## DUSP12 (Dual specificity protein phosphatase 12), Homo sapiens (entries 1 to 217 of 434)

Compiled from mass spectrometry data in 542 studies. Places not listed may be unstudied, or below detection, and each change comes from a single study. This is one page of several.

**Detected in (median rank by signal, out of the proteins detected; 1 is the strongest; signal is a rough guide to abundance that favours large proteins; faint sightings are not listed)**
NCI-H23 cells — #1200 of 5400 (2 studies, 1000 to 1400)
RD cells (Homo sapiens with Enterovirus A71) — #1000 of 2600 (1 study)
A375R cells — #1500 of 5600 (1 study)
BLM cells — #1900 of 7700 (1 study)
A375 cells — #1700 of 6000 (13 studies, middle half 1500 to 2200)
OV81.2 cells — #1800 of 7200 (1 study)
H460 cells — #1800 of 6500 (1 study)
KM12C cells — #1800 of 6800 (1 study)
lymphoma cell lines — #2100 of 9100 (1 study)
H1792 cells — #1200 of 2900 (1 study)
melanoma cells — #2100 of 7400 (1 study)
OPM-2 cells — #2200 of 8100 (1 study)
KM12SM cells — #2000 of 6700 (1 study)
Hs 578T cells — #1800 of 5500 (1 study)
NB1 cells — #2300 of 8300 (2 studies, 2000 to 2500)
SK-MEL-147 cells — #2200 of 8000 (1 study)
iPSC-derived dopaminergic neurons — #2400 of 8800 (1 study)
A2780 cells — #2000 of 6100 (4 studies, 1400 to 2200)
NT2 cells — #2000 of 6100 (2 studies, 1400 to 2700)
pancreatic cancer cells — #2200 of 7000 (2 studies, 1200 to 3100)
SNU-C5 cells (Homo sapiens with Escherichia coli) — #2500 of 9100 (1 study)
umbilical vein endothelial cells — #2100 of 6500 (1 study)
1321N1 cells — #2800 of 11000 (1 study)
NCI-H1975 cells — #2400 of 7900 (1 study)
HEK293T cells (Homo sapiens with Severe acute respiratory syndrome coronavirus 2) — #2000 of 5200 (1 study)
Hep3B2.1-7 cells — #2200 of 6600 (1 study)
telencephalic organoids — #2100 of 5900 (1 study)
bone marrow plasma cells — #1800 of 3900 (1 study)
PSN1 cells — #2600 of 8900 (1 study)
hCMEC/D3 cells — #2100 of 5500 (2 studies, 880 to 3300)
Panc 10.05 cells — #2100 of 5500 (1 study)
HUVEC-CS cells — #2200 of 5900 (1 study)
SNU-C5 cells — #2600 of 8000 (1 study)
glioma stem cells — #2700 of 8500 (2 studies, 1300 to 4100)
U2OS cells — #2400 of 6600 (13 studies, middle half 2100 to 3600)
fibroblasts (Homo sapiens with Human betaherpesvirus 5) — #2400 of 6900 (1 study)
NCI-H929 cells — #2700 of 8500 (1 study)
RD cells — #2600 of 7700 (2 studies, 2500 to 2800)
mesangial cells — #2500 of 6800 (1 study)
RKO cells — #2200 of 5600 (8 studies, middle half 1900 to 2600)
cultured cancer cells — #2800 of 8300 (1 study)
PC-3 cells — #2500 of 6600 (8 studies, middle half 2200 to 3100)
MFM223 and MDA-MB-231 cells — #2500 of 6900 (1 study)
HLE-B3 cells — #2100 of 4600 (1 study)
EA.hy926 cells — #2700 of 7900 (2 studies, 2100 to 3400)
brain endothelial cells — #2800 of 8500 (1 study)
HCT-15 cells — #2400 of 5900 (2 studies, 1500 to 3300)
MD55A3 cells — #2700 of 7700 (1 study)
ECRF24 cells — #1800 of 3300 (1 study)
BT-549 cells — #2600 of 7000 (3 studies, 1200 to 2900)
aortic endothelial cells — #2900 of 8600 (1 study)
SK-MEL-2 cells — #2600 of 6600 (1 study)
fibroblasts — #2600 of 6800 (3 studies, 1500 to 3800)
HL-60 cells — #2400 of 5500 (4 studies, 1700 to 3700)
MM.1S cells — #2400 of 5600 (8 studies, middle half 1900 to 2800)
neural stem cells — #2900 of 8400 (2 studies, 2400 to 3400)
A673 cells — #2500 of 6300 (1 study)
A549-ACE2 cells (Homo sapiens with Severe acute respiratory syndrome-related coronavirus) — #2400 of 5700 (1 study)
LNCaP cells — #2600 of 6600 (3 studies, 1700 to 3300)
MDA-MB-231-LM2 cells — #2400 of 5600 (1 study)
cancer cell lines — #2700 of 6900 (2 studies, 1500 to 3900)
HMC3 cells — #2900 of 8100 (2 studies, 2700 to 3100)
JHOC-5 cells — #2700 of 6900 (2 studies, 2400 to 3000)
BT-474 cells — #2500 of 5800 (4 studies, 1400 to 2700)
SNU-423 cells — #2600 of 6600 (1 study)
HUVEC — #3000 of 8500 (3 studies, 2500 to 4100)
DU145 cells — #2600 of 6200 (2 studies, 2000 to 3100)
epithelial cells — #1700 of 2900 (1 study)
hESC-derived organoids — #2800 of 7200 (1 study)
NCI-H660 cells — #3200 of 9500 (1 study)
HT-29 cells — #3000 of 8300 (4 studies, 2200 to 3500)
Caki-1 cells — #1900 of 3400 (1 study)
hTERT RPE-1 cells — #2900 of 7800 (2 studies, 2800 to 3100)
ACH-3P cells — #1700 of 2600 (1 study)
SeAx cells — #2000 of 3500 (1 study)
diffuse intrinsic pontine glioma cells — #1700 of 2600 (1 study)
medulloblastoma — #3000 of 8200 (1 study)
mesenchymal stem cells — #2800 of 6900 (2 studies, 2300 to 3200)
ES-2 cells — #2300 of 4800 (1 study)
AML cells — #2600 of 6200 (2 studies, 2300 to 3000)
U251 cells — #2800 of 6600 (2 studies, 2200 to 3300)
QBI-293 cells — #2800 of 7000 (1 study)
HFFF-TERT fibroblasts (Homo sapiens with human cytomegalovirus) — #2600 of 5800 (1 study)
medulloblastoma tumor — #3100 of 8300 (1 study)
OCI-AML3 cells — #2200 of 4300 (3 studies, 1900 to 2700)
DLD-1 cells — #2200 of 4200 (8 studies, middle half 2100 to 2500)
T24 cells — #3000 of 7700 (2 studies, 2600 to 3400)
HCCLM3 cells — #2600 of 5800 (1 study)
OECM-1 cells — #2800 of 6700 (1 study)
SW1463 cells — #3200 of 8600 (1 study)
LS174T cells — #2000 of 3500 (1 study)
iPSC-derived neurons — #3000 of 7500 (4 studies, 2400 to 4000)
LS180 cells — #3600 of 11000 (1 study)
kidney endothelial cells — #3200 of 8500 (1 study)
Ishikawa cells — #2500 of 5400 (2 studies, 2200 to 2800)
A549 cells (Homo sapiens with Influenza A virus) — #2900 of 7100 (4 studies, 2600 to 5300)
PL-21 cells — #2600 of 5700 (1 study)
Jurkat cells — #2900 of 6800 (11 studies, middle half 2600 to 3300)
colon cancer cells — #2700 of 6100 (1 study)
MCF10A cells — #3000 of 7300 (4 studies, 2800 to 3400)
lung endothelial cells — #3200 of 8500 (1 study)
SK-N-BE(2)-C cells — #2400 of 4700 (1 study)
iPSC-derived midbrain progenitor cells — #2800 of 6700 (1 study)
NCI-H838 cells — #2000 of 3100 (1 study)
TT cells — #3100 of 8100 (1 study)
NT2-D1 cells — #2400 of 4800 (1 study)
ovarian clear cell carcinoma cells — #2700 of 6100 (1 study)
SK-MEL-239 cells — #2400 of 4700 (1 study)
endothelial colony forming cells — #3200 of 8300 (1 study)
ACHN cells — #2100 of 3400 (1 study)
A431 cells — #3200 of 7900 (3 studies, 3100 to 5000)
THP-1 macrophages (Homo sapiens with Vaccinia virus) — #3000 of 7200 (1 study)
EGI-1 cells — #2700 of 5800 (1 study)
MDA-MB-231 cells — #2700 of 5600 (24 studies, middle half 2300 to 2800)
TIG-3 cells — #2900 of 6700 (1 study)
Caki-2 cells — #2000 of 3300 (1 study)
RPMI-8226 cells — #2800 of 6200 (2 studies, 2800 to 2900)
RPE1 cells — #2600 of 5100 (2 studies, 2000 to 3100)
SH-SY5Y cells — #3100 of 7500 (11 studies, middle half 2600 to 3300)
tumor pericytes — #2700 of 5600 (1 study)
OCI-AML5 cells — #2800 of 5900 (1 study)
OCI-AML2 cells — #2600 of 5200 (2 studies, 2200 to 3100)
THP-1 cells — #2800 of 6100 (8 studies, middle half 2600 to 3200)
AsPC-1 cells — #2700 of 5300 (2 studies, 2400 to 2900)
MOLM-13 cells — #2800 of 5800 (3 studies, 1900 to 3500)
T47D cells — #2800 of 5700 (4 studies, 1400 to 3300)
D283 Med cells — #3600 of 9600 (1 study)
imBMEP-A cells — #2200 of 3500 (1 study)
K562 cells — #2900 of 6200 (19 studies, middle half 2600 to 3400)
LM3 cells — #2700 of 5300 (1 study)
H441 cells — #3200 of 7700 (2 studies, 3200 to 3300)
AMO-1 cells — #2300 of 3900 (2 studies, 1600 to 3000)
osteosarcoma cells — #3100 of 7100 (1 study)
UT-7 cells — #2800 of 5900 (1 study)
neural progenitor cells — #3200 of 7300 (3 studies, 2800 to 3500)
HMy2.C1R cells — #3300 of 7700 (1 study)
Caco-2 cells — #2800 of 5800 (2 studies, 2300 to 3300)
BE(2)-C cells — #3200 of 7400 (1 study)
HEL cells — #2800 of 5500 (1 study)
KM12 cells — #3100 of 6700 (1 study)
SK-MEL-28 cells — #3900 of 11000 (1 study)
liver endothelial cells — #3400 of 8400 (1 study)
22Rv1 cells — #2900 of 5900 (4 studies, 2000 to 4200)
SK-N-BE(2) cells — #3000 of 6600 (2 studies, 2800 to 3300)
UM-UC-3 cells — #2700 of 5200 (1 study)
MO3.13 cells — #2100 of 3200 (1 study)
SCaBER cells — #2800 of 5400 (1 study)
HT-1080 cells — #2700 of 5000 (5 studies, 2500 to 2800)
A549 cells (Homo sapiens with Human adenovirus C serotype 5) — #2800 of 5600 (1 study)
LS1034 cells — #3400 of 7900 (1 study)
gingival fibroblasts (Homo sapiens with Human alphaherpesvirus 1) — #2800 of 5200 (1 study)
OVSAHO cells — #2700 of 5000 (1 study)
MelJuSo cells — #2700 of 5000 (2 studies, 2100 to 3400)
Ramos cells — #3100 of 6600 (3 studies, 2800 to 3800)
SKM-1 cells — #3000 of 6000 (1 study)
cardiac endothelial cells — #3500 of 8400 (1 study)
A549 cells — #3200 of 6700 (20 studies, middle half 2600 to 3600)
143B cells — #2600 of 4500 (1 study)
LX-2 cells — #3300 of 7300 (2 studies, 2300 to 4300)
HPAC cells — #3000 of 6100 (1 study)
LP-1 cells — #3500 of 8100 (1 study)
OVCAR-3 cells — #3600 of 8700 (2 studies, 3500 to 3700)
Calu-3 cells (Homo sapiens with Severe acute respiratory syndrome coronavirus 2) — #3300 of 7400 (3 studies, 3300 to 3700)
endothelial cells — #2500 of 4300 (1 study)
SK-BR-3 cells — #2900 of 5700 (2 studies, 2800 to 3000)
keratinocytes — #2700 of 4900 (1 study)
MV4-11 cells — #3300 of 7000 (4 studies, 3000 to 4000)
giant cell tumor of bone cells — #3300 of 7000 (1 study)
SIG-M5 cells — #3000 of 5800 (1 study)
SNU-387 cells — #3100 of 6300 (2 studies, 3000 to 3300)
Caco-2 cells (Homo sapiens with Severe acute respiratory syndrome coronavirus 2) — #3400 of 7400 (1 study)
HAP1 cells — #3300 of 7200 (7 studies, 2400 to 4200)
KG-1 cells — #3100 of 6000 (1 study)
SW48 cells — #2300 of 3400 (1 study)
Merkel cell carcinoma xenograft tumor (Homo sapiens with Mus musculus) — #4100 of 11000 (1 study)
LM2 cells — #3400 of 7400 (1 study)
U1 cells (Homo sapiens with Human immunodeficiency virus 1) — #3200 of 6400 (1 study)
AC16 cells (Homo sapiens with Severe acute respiratory syndrome coronavirus 2) — #2600 of 4400 (1 study)
BT40 cells — #2700 of 4600 (1 study)
MDA-MB-468 cells — #3300 of 6700 (3 studies, 3000 to 4200)
EOL-1 cells — #3100 of 5900 (1 study)
KYSE-270 cells — #3600 of 8300 (1 study)
SK-N-BE(2) cells (Homo sapiens with Human alphaherpesvirus 3) — #3000 of 5600 (1 study)
H1299 cells — #3500 of 7500 (2 studies, 3300 to 3600)
GAMG cells — #3300 of 7000 (2 studies, 2900 to 3800)
A-498 cells — #2900 of 5300 (2 studies, 2100 to 3800)
THP-1 cells (Homo sapiens with Semliki Forest virus) — #2800 of 4900 (1 study)
U937 cells — #3100 of 5800 (5 studies, 3000 to 4000)
LPS141 cells — #3300 of 6600 (1 study)
NIH:OVCAR-3 cells — #2800 of 4900 (1 study)
double-positive cells — #3100 of 5800 (1 study)
U-87 MG cells — #3600 of 7900 (2 studies, 2600 to 4500)
neurons — #3100 of 5800 (1 study)
MCF-7 cells — #3400 of 7000 (14 studies, middle half 2800 to 4100)
HCT116 cells — #3200 of 6300 (21 studies, middle half 2800 to 3800)
fibroblasts (Homo sapiens with human cytomegalovirus) — #3300 of 6600 (1 study)
HepG2 cells — #3500 of 7700 (13 studies, middle half 3100 to 4300)
LOUCY cells — #2400 of 3600 (1 study)
PLB-985 cells — #3100 of 5900 (1 study)
blood outgrowth endothelial cells — #3700 of 8300 (1 study)
SUM159PT cells — #3000 of 5600 (4 studies, 1600 to 3300)
lung adenocarcinoma cells — #3500 of 7100 (2 studies, 1800 to 5100)
colorectal cancer organoids — #3300 of 6300 (2 studies, 2700 to 3800)
OV231 cells — #3500 of 7200 (1 study)
HEL92.1.7 cells — #3100 of 5800 (1 study)
SW1990 cells — #3400 of 7000 (1 study)
HK-2 cells (Homo sapiens with Severe acute respiratory syndrome coronavirus 2) — #2700 of 4300 (1 study)
Flp-In 293 cells — #3600 of 7700 (1 study)
pancreatic duct-like organoids — #2900 of 5000 (2 studies, 2400 to 3500)
pancreatic stellate cells — #2700 of 4200 (1 study)
HaCaT cells — #3900 of 9000 (2 studies, 3700 to 4100)
H4 cells — #3000 of 5100 (1 study)
VL-17A cells — #3200 of 6100 (1 study)
NB4 cells — #3200 of 6000 (1 study)
KMS-34 cells — #2800 of 4700 (1 study)
A549-ACE2 cells (Homo sapiens with Severe acute respiratory syndrome coronavirus 2) — #3200 of 5700 (3 studies, 2300 to 3200)
PANC-1 cells — #3600 of 7200 (4 studies, 3100 to 3700)